== DIS3-like exonuclease 2 (disl-2), Caenorhabditis elegans ==

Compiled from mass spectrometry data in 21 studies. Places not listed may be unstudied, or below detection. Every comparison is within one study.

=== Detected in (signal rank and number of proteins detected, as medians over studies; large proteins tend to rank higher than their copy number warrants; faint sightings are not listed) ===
- young adult — rank 1300 of 5200 (2 studies, 560 to 2000)
- whole animal — rank 1400 of 5000 (3 studies, 1300 to 2400)
- embryo — rank 880 of 1900 (1 study)
- whole organism — rank 1700 of 4500 (5 studies, 1500 to 2800)
- gonad — rank 1300 of 2500 (1 study)
- whole body — rank 2100 of 5200 (5 studies, 1300 to 3500)
- larva — rank 1800 of 3300 (1 study)
- gravid adult — rank 1900 of 3400 (1 study)
- L4 larva — rank 2600 of 6000 (1 study)

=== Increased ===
- adult day 10 vs adult day 1, in single whole adult Caenorhabditis elegans worms: 1.5-fold (n=10)
- adult day 10 vs adult day 5, in single whole adult Caenorhabditis elegans worms: 1.6-fold (n=10)

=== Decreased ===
- day 6 vs day 0, wild type, in insoluble protein aggregates from Caenorhabditis elegans: 1.7-fold (n=3)
- adult day 12 vs adult day 2, both control RNAi, in whole adult Caenorhabditis elegans worms fed E. coli HT115: 1.7-fold (n=5)

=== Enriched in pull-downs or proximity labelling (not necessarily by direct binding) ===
- UV-crosslinked vs non-crosslinked oligo(dT) capture, vhl-1(ok161) mutant, in oligo(dT) pull-downs from young adult vhl-1(ok161) mutant Caenorhabditis elegans worms: 120-fold (n=2)

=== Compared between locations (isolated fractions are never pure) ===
- gonad vs intestine, tissue pooled from five worms, in Caenorhabditis elegans: 16-fold higher (n=4)